## Leaf proteome response to low nitrogen in the nitrogen-efficient popcorn maize line P2

Popcorn maize (Zea mays everta) inbred line P2, selected for high nitrogen use efficiency, was grown with either 10% or 100% of the standard nitrogen supply. Leaves were harvested at the V6 vegetative stage. Low nitrogen limits amino acid and protein synthesis, and plants respond by remobilizing nitrogen and adjusting photosynthesis.

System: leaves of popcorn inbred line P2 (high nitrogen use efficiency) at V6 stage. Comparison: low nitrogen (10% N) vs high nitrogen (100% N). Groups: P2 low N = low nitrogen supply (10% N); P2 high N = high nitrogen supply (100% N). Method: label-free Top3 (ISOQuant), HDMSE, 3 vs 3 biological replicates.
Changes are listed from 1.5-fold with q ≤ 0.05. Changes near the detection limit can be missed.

Of 1224 proteins tested, 61 were higher and 99 lower in “P2 low N” than in “P2 high N”.

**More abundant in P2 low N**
Putative quinone-oxidoreductase homolog chloroplastic (LOC100216803) [B8A187]: 5.9×, 3/3 agree; 1-aminocyclopropane-1-carboxylate oxidase (LOC100285293) [A0A1D6MIP4]: 3.5×, 3/3 agree; PLASMODESMATA CALLOSE-BINDING PROTEIN 5 (ZEAMMB73_Zm00001d022242) [A0A1D6IKK1]: 3.2×, 3/3 agree; Subtilisin-like protease SBT1.9 (LOC100279499) [A0A804QS10]: 2.8×, 3/3 agree; Actin-7 (LOC100273396) [A0A1D6N6H1]: 2.8×, 3/3 agree; Gamma-tocopherol methyltransferase (TMT) [Q1PBH6]: 2.7×, 3/3 agree; Glucose-1-phosphate adenylyltransferase (LOC541902) [Q3SAE4]: 2.6×, 3/3 agree; ABC2 homolog 13 (LOC100283906) [A0A1D6HW78]: 2.5×, 3/3 agree; Early nodulin-like protein 9 (LOC100273206) [B4FTK0]: 2.5×, 3/3 agree.
Monodehydroascorbate reductase 1 peroxisomal (LOC100382120) [C0P4M0]: 2.5×, 3/3 agree; Glutathione hydrolase (LOC103634830) [A0A804QKD5]: 2.5×, 3/3 agree; fructose-bisphosphatase (LOC100284739) [A0A804QPX6]: 2.4×, 3/3 agree; Peroxidase (LOC123689090) [A0A804QG64]: 2.3×, 3/3 agree; Glycosyltransferase (LOC103626199) [A0A1D6GQ46]: 2.3×, 3/3 agree; Saposin B-type domain-containing protein (A0A804PC17): 2.3×, 3/3 agree; Putative plastid-lipid-associated protein 2 chloroplastic (LOC100284083) [K7UIX3]: 2.3×, 3/3 agree; Aldedh domain-containing protein (AMADH1A) [A0A804NQX3]: 2.2×, 3/3 agree; Proteasome subunit beta (ZEAMMB73_Zm00001d033596) [C0PFF5]: 2.2×, 3/3 agree.
40S ribosomal protein S27 (LOC542617) [Q9ZQX9]: 2.2×, 3/3 agree; Eukaryotic initiation factor 4A-11 (LOC100284697) [A0A804PEW7]: 2.2×, 3/3 agree; Triose phosphate/phosphate translocator TPT chloroplastic (ZEAMMB73_Zm00001d046001) [A0A1D6P0E7]: 2.2×, 3/3 agree; Peroxidase (LOC100283865) [K7V8K5]: 2.1×, 3/3 agree; Patellin-3-like (LOC100192106) [A0A804PZZ8]: 2.1×, 3/3 agree; Thioredoxin reductase (LOC100284045) [B4FMX6]: 2.1×, 3/3 agree; Fibrillin1 (LOC100282938) [A0A096PRE6]: 2.1×, 3/3 agree; Dhurrinase-like B-glucosidase (LOC100174972) [B5AK47]: 2.1×, 3/3 agree; Plastid-lipid-associated protein 2 (LOC100284078) [B4FRP8]: 2.1×, 3/3 agree.
Carboxypeptidase (LOC103630156) [A0A1D6M0I9]: 2×, 3/3 agree; Tubulin beta-4 chain (TUBB4) [Q41782]: 2×, 3/3 agree; Actin-related protein 8 (A0A804QJ31): 2×, 3/3 agree; Epimerase family protein SDR39U1 homolog chloroplastic (LOC100383043) [A0A1D6HQF7]: 2×, 3/3 agree; Aldehyde dehydrogenase (LOC100281700) [A0A804P187]: 2×, 3/3 agree; Extensin-like protein (LOC100273254) [B4FU15]: 2×, 3/3 agree; Peptidyl-prolyl cis-trans isomerase (LOC100283475) [B6TIP7]: 2×, 3/3 agree; Malic enzyme (LOC100501486) [A0A804PAE3]: 1.9×, 3/3 agree; GrpE protein homolog (LOC100284812) [A0A804NT91]: 1.9×, 3/3 agree.
12-oxo-phytodienoic acid reductase5 (opr5) [A0A1D6E9W1]: 1.9×, 3/3 agree; Glycine cleavage system P protein (LOC541946) [K7TIN2]: 1.9×, 3/3 agree; Ras-related protein Rab7 (LOC100272622) [A0A804QRT8]: 1.9×, 3/3 agree; Violaxanthin de-epoxidase (LOC100281366) [B6SUQ7]: 1.9×, 3/3 agree; phosphoglucomutase (alpha-D-glucose-1,6-bisphosphate-dependent) (A0A804UNU3): 1.9×, 3/3 agree; Hexose transporter (LOC100285573) [B6U6U2]: 1.9×, 3/3 agree; Photosystem I reaction center subunit IV A (LOC100283327) [B6TH55]: 1.8×, 3/3 agree; ATP synthase subunit beta (A0A804QN37): 1.8×, 3/3 agree; Photosystem I reaction center subunit IV A (ZEAMMB73_Zm00001d019518) [A0A1D6HY75]: 1.8×, 3/3 agree.
Haloacid dehalogenase-like hydrolase domain-containing protein (LOC100193468) [B4FF48]: 1.8×, 3/3 agree; Glyceraldehyde-3-phosphate dehydrogenase (LOC542367) [K7UBU0]: 1.8×, 3/3 agree; Leucine aminopeptidase 2 chloroplastic (LOC100381923) [A0A1D6HN61]: 1.8×, 3/3 agree; Aconitate hydratase (LOC100304315) [A0A1D6PJL0]: 1.7×, 3/3 agree; Protein CURVATURE THYLAKOID 1A chloroplastic (LOC100276013) [B4FR11]: 1.7×, 3/3 agree; Glycine-rich protein 2-like (LOC100857032) [C0P2C3]: 1.7×, 3/3 agree; Succinate--CoA ligase (LOC100216609) [B4FIV0]: 1.7×, 3/3 agree; Chaperonin 60 subunit beta 2 chloroplastic (LOC103629384) [A0A1D6LJS9]: 1.7×, 3/3 agree; Aconitate hydratase (LOC100304277) [A0A804LD80]: 1.6×, 3/3 agree.
S-methyl-5-thioribose kinase (LOC100283015) [A0A804RQW4]: 1.6×, 3/3 agree; Phytoene dehydrogenase (LOC542329) [A0A804LEU1]: 1.6×, 3/3 agree; Subtilisin-like protease SBT1.7 (LOC100279566) [A0A804PNY3]: 1.6×, 3/3 agree; phosphoenolpyruvate carboxykinase (ATP) (LOC541622) [C0P3W9]: 1.6×, 3/3 agree; Thiol protease SEN102 (LOC100280695) [A0A1D6NUP6]: 1.5×, 3/3 agree; Lysosomal beta glucosidase-like (LOC100191390) [A0A804M3X9]: 1.5×, 3/3 agree.

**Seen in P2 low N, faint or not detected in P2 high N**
Iso_dh domain-containing protein (A0A804LIG8): 3/3 replicates.

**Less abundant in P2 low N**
KOW domain-containing protein (LOC100273201) [A0A804PCP6]: 18×, 3/3 agree; Heat shock cognate 70 kDa protein (LOC103635762) [A0A804QQG4]: 12×, 3/3 agree; Natterin-4 (ZEAMMB73_Zm00001d004342) [A0A1D6EEW2]: 9×, 3/3 agree; Thioredoxin M-type, chloroplastic (TRM1) [Q41864]: 8.7×, 3/3 agree; glutathione transferase (LOC541990) [B4FK84]: 6×, 3/3 agree; DPP6 N-terminal domain-like protein (LOC103625729) [A0A1D6GDM6]: 5×, 3/3 agree; Nucleoside diphosphate kinase (LOC100381602) [C0HHC4]: 4.7×, 3/3 agree; 6-phosphofructo-2-kinase/fructose-26-bisphosphatase (LOC541911) [B4F8N3]: 4.4×, 3/3 agree; Protein TIC 40, chloroplastic (LOC100285102) [A0A804RMV0]: 3.8×, 3/3 agree; Polyamine oxidase1 (LOC541983) [K7TH00]: 3.6×, 3/3 agree; 3-isopropylmalate dehydratase small subunit 2 (LOC100286245) [A0A096UAZ3]: 3.5×, 3/3 agree; Thioredoxin X (LOC100278417) [B6T9S0]: 3.4×, 3/3 agree; Mg-protoporphyrin IX chelatase (LOC732841) [A0A804RFC1]: 3.3×, 3/3 agree; Large ribosomal subunit protein uL23cz/uL23cy (rpl23-A) [P09387]: 3.3×, 3/3 agree; 30S ribosomal protein S9, chloroplastic (LOC732840) [A0A804M4P0]: 3.3×, 3/3 agree; 60S ribosomal protein L23a (LOC100280771) [B6SLQ7]: 3.2×, 3/3 agree; Elongation factor 1-beta (ZEAMMB73_Zm00001d022513) [B6SLK4]: 3.1×, 3/3 agree.
PsbP domain-containing protein (LOC100282037) [A0A804N6G2]: 3.1×, 3/3 agree; Oxygen evolving enhancer protein 3 containing protein (LOC100273120) [B4FT19]: 3.1×, 3/3 agree; STI1 domain-containing protein (LOC100272888) [A0A804M7H7]: 3×, 3/3 agree; Large ribosomal subunit protein P2B (RPP2B) [O24415]: 3×, 3/3 agree; Glutaredoxin-dependent peroxiredoxin (LOC100283392) [B4FN24]: 2.9×, 3/3 agree; Glyceraldehyde-3-phosphate dehydrogenase A (LOC100278234) [A0A1D6IJ76]: 2.9×, 3/3 agree; Diaminopimelate decarboxylase 2, chloroplastic (LOC100217223) [A0A804NJ56]: 2.9×, 3/3 agree; Large ribosomal subunit protein uL16c (rpl16) [P08528]: 2.9×, 3/3 agree; 50S ribosomal protein L5, chloroplastic (LOC100281329) [B6SST7]: 2.8×, 3/3 agree; peptidylprolyl isomerase (LOC103643054) [A0A1D6KKS1]: 2.8×, 3/3 agree; TPR_REGION domain-containing protein (LOC100275367) [A0A1D6HG23]: 2.7×, 3/3 agree; 5-methyltetrahydropteroyltriglutamate--homocysteine S-methyltransferase (LOC100286153) [A0A804M1R0]: 2.6×, 3/3 agree; Haloacid dehalogenase-like hydrolase domain-containing protein Sgpp (LOC100282116) [B4FN43]: 2.6×, 3/3 agree; RNA-binding (RRM/RBD/RNP motifs) family protein (LOC100283883) [B4FJH1]: 2.6×, 3/3 agree; Dehydroascorbate reductase (DHAR3) [B4FT31]: 2.5×, 3/3 agree; 50S ribosomal protein L21 chloroplastic (ZEAMMB73_Zm00001d016072) [A0A1D6H5B6]: 2.5×, 3/3 agree; Sorbitol dehydrogenase (LOC100283066) [A0A1D6KL30]: 2.5×, 3/3 agree.
6,7-dimethyl-8-ribityllumazine synthase (LOC100283301) [B6TGS8]: 2.4×, 3/3 agree; 50S ribosomal protein L10 chloroplastic (LOC100274533) [B4G1Q5]: 2.4×, 3/3 agree; 50S ribosomal protein L6 chloroplastic (LOC100282171) [A0A1D6PA00]: 2.4×, 3/3 agree; 30S ribosomal protein S6 alpha chloroplastic (LOC100382451) [C0P7X7]: 2.4×, 3/3 agree; 50S ribosomal protein L12-1 (LOC100277261) [B6UIC1]: 2.4×, 3/3 agree; PDK regulatory protein1 (LOC732785) [A0A1D6EXF1]: 2.4×, 3/3 agree; Major pollen allergen Car b 1 isoforms 1A and 1B (LOC100280979) [B6SQM0]: 2.3×, 3/3 agree; Fructose-bisphosphate aldolase (LOC100272845) [B4FR47]: 2.3×, 3/3 agree; Large ribosomal subunit protein uL2cz/uL2cy (rpl2-A) [P17788]: 2.3×, 3/3 agree; ATP-dependent Clp protease proteolytic subunit (LOC100194286) [A0A804UKB5]: 2.3×, 3/3 agree; Acetamidase/Formamidase family protein (LOC100274074) [A0A804QZ28]: 2.3×, 3/3 agree; Thylakoid lumenal protein TL20.3 chloroplastic (LOC100194053) [B4FH99]: 2.2×, 3/3 agree; PsbP domain-containing protein (LOC100281199) [A0A804LCL8]: 2.2×, 3/3 agree; Nitrate reductase (NNR1) [A0A804NPP8]: 2.2×, 3/3 agree; 4-hydroxy-4-methyl-2-oxoglutarate aldolase (LOC100283919) [B6TN41]: 2.2×, 3/3 agree; Multiple organellar RNA editing factor 9 chloroplastic (LOC100284899) [C0P4F3]: 2.2×, 3/3 agree; Sucrose-phosphate synthase (SPS) [P31927]: 2.2×, 3/3 agree.
Delta-aminolevulinic acid dehydratase (LOC100284052) [A0A1D6GVM3]: 2.2×, 3/3 agree; RRM domain-containing protein (LOC100282980) [A0A804Q7A5]: 2.2×, 3/3 agree; NAD(P)H-dependent oxidoreductase (LOC100281854) [B6SZK3]: 2.1×, 3/3 agree; Small ribosomal subunit protein uS3c (rps3) [P06586]: 2.1×, 3/3 agree; 50S ribosomal protein L21 (A0A804P2H5): 2.1×, 3/3 agree; 60S ribosomal protein L11 (LOC100283310) [C0PK59]: 2.1×, 3/3 agree; 60S ribosomal protein L13 (LOC100273645) [B4FWR7]: 2.1×, 3/3 agree; Glyceraldehyde-3-phosphate dehydrogenase (LOC100191900) [A0A804P437]: 2.1×, 3/3 agree; non-reducing end alpha-L-arabinofuranosidase (LOC100282597) [A0A804NYN9]: 2.1×, 3/3 agree; LrgB-like family protein (LOC100285209) [A0A1D6KA64]: 2×, 3/3 agree; 50S ribosomal protein L11 (LOC100285173) [B6U1J2]: 2×, 3/3 agree; glutathione transferase (LOC542632) [Q9FQB2]: 2×, 3/3 agree; Ketol-acid reductoisomerase (ZEAMMB73_Zm00001d009638) [A0A1D6FKV6]: 2×, 3/3 agree; 40S ribosomal protein S8 (LOC100193830) [A0A804LW73]: 2×, 3/3 agree; Nascent polypeptide-associated complex alpha subunit-like protein (LOC100281315) [B6SU89]: 2×, 3/3 agree; Single-stranded DNA-binding protein WHY1, chloroplastic (WHY1) [B2LXS7]: 1.9×, 3/3 agree; Thylakoid lumenal 17.4 kDa protein chloroplastic (LOC100194054) [B4FHA0]: 1.9×, 3/3 agree.
Ribosomal protein (LOC100283907) [A0A1D6M323]: 1.9×, 3/3 agree; Thylakoid lumenal 16.5 kDa protein chloroplastic (LOC100283751) [B4FU98]: 1.8×, 3/3 agree; RCK N-terminal domain-containing protein (LOC103645748) [A0A804M812]: 1.8×, 3/3 agree; Chaperonin 60 subunit beta 2 chloroplastic (LOC542185) [C0P530]: 1.8×, 3/3 agree; Uroporphyrinogen decarboxylase (LOC542606) [B4FIM3]: 1.8×, 3/3 agree; 60S ribosomal protein L2 (LOC100191681) [B4F9R4]: 1.8×, 3/3 agree; FAD/NAD(P)-binding oxidoreductase (LOC100282665) [B4FRC8]: 1.8×, 3/3 agree; 14_3_3 domain-containing protein (A0A804Q2W1): 1.8×, 3/3 agree; Isocitrate dehydrogenase (LOC100272371) [A0A804Q317]: 1.7×, 3/3 agree; Abhydrolase_3 domain-containing protein (LOC100272907) [B4FRL3]: 1.7×, 3/3 agree; Lipoxygenase (LOX10) [Q06XS3]: 1.7×, 3/3 agree; plastoquinol--plastocyanin reductase (LOC100273026) [B4FSD8]: 1.7×, 3/3 agree; inorganic diphosphatase (LOC100272927) [B4FRR1]: 1.7×, 3/3 agree; Cysteine synthase (LOC100280321) [B8A367]: 1.7×, 3/3 agree; NAD(P)H-quinone oxidoreductase chain 4, chloroplastic (ndhD) [P11647]: 1.7×, 3/3 agree; 30S ribosomal protein S5 chloroplastic (LOC103643355) [C0PEC4]: 1.6×, 3/3 agree; Dicarboxylic acid transporter2 (ZmpDCT2) [Q768R3]: 1.6×, 3/3 agree.
Ribonucleoprotein (LOC100282806) [K7TYJ1]: 1.5×, 3/3 agree; NAD(P)H-quinone oxidoreductase subunit 1, chloroplastic (ndhA) [P25706]: 1.5×, 3/3 agree.

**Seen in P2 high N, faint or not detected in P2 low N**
Ribonuclease T(2) (A0A804UF37): 3/3 replicates; glutaredoxin-dependent peroxiredoxin (A0A804Q8W4): 3/3 replicates; Ribulose bisphosphate carboxylase large chain (A0A804NUM1): 3/3 replicates; Germin-like protein (LOC110566978): 3/3 replicates; Stem 28 kDa glycoprotein (LOC100281904): 3/3 replicates; 60S ribosomal protein L12 (A0A804UN22): 3/3 replicates; Glucose-1-phosphate adenylyltransferase (LOC100125657): 3/3 replicates; Plasma membrane ATPase (LOC100501185): 3/3 replicates; Aquaporin PIP2-2 (PIP2-2): 3/3 replicates; Actin (A0A804LQR0): 3/3 replicates; Uncharacterized protein (A0A804PMF6): 3/3 replicates.
Plasma membrane ATPase (LOC103631462): 3/3 replicates.

Both cytosolic and chloroplast ribosomal proteins are prominent among the decreased proteins, consistent with reduced protein synthesis capacity when nitrogen is scarce. The increased proteins include plastoglobule components (fibrillin, plastid-lipid-associated proteins) and gamma-tocopherol methyltransferase, which points to greater lipid and antioxidant storage in chloroplasts. Several antioxidant enzymes such as peroxidases and monodehydroascorbate reductase also rise.